**Ldaf1, Lipid droplet assembly factor 1 in Mus musculus**

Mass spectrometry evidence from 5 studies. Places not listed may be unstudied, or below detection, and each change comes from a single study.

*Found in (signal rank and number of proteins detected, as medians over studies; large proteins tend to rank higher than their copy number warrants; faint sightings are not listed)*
- cardiomyocytes [no. 2500 of 5500 (1 study)]
- embryonic fibroblasts [no. 4000 of 8800 (1 study)]
- BV-2 cells [no. 5500 of 8100 (1 study)]

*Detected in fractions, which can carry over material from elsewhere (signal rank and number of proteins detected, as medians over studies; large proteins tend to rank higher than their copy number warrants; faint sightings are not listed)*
- brain microvessels, microvascular fragments [no. 2700 of 9100 (1 study)]

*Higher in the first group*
- Usp30 knockout vs wild type, IL-2 maintained, in in vitro activated cytotoxic T lymphocytes from mouse, maintained in IL-2: 1.5x (n=4)